**4930523C07Rik – RIKEN cDNA 4930523C07 gene, Mus musculus**

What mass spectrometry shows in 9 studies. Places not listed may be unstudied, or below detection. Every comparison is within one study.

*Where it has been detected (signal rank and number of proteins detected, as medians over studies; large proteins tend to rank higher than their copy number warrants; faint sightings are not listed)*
superior mesenteric artery | no. 1700 of 2400 (1 study)
thoracic aorta | no. 3800 of 7900 (1 study)
CD8+ T cells | no. 4100 of 6500 (1 study)
glomeruli | no. 6100 of 9700 (1 study)

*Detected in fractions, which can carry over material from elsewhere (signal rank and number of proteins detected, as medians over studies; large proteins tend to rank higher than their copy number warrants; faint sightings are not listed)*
brain microvessels, microvascular fragments | no. 1600 of 9100 (1 study)

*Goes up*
hepatocyte Tsc1 knockout with RagA GTP vs wild type [livers of adult female mice after 24 h fasting]: 1.4× (n=4)

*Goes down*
angiotensin II infusion vs no angiotensin II, in control mice [whole aorta of Srf-floxed mice treated with tamoxifen]: 1.5× (n=6)
FOXK1 overexpression vs empty vector, non-stimulated [primary CD4+ T cells from mice transduced with a Foxk1 vector vs primary CD4+ T cells from mice transduced with an empty vector]: 2.2× (n=4)
CD3/CD28 activation for 24 h vs non-stimulated, empty vector [primary CD4+ T cells from mice transduced with an empty vector]: 2.9× (n=4)
CD3/CD28 activation for 48 h vs non-stimulated, empty vector [primary CD4+ T cells from mice transduced with an empty vector]: quantified only in Control unstimulated (n=4)
wild-type Citrobacter rodentium infection vs uninfected [intestinal epithelial cells isolated from the colon of mice]: 1.6× (n=2)
smooth muscle-specific LRP1 knockout vs wild type [superior mesenteric artery of 14-week-old mice]: quantified only in wild type (n=4)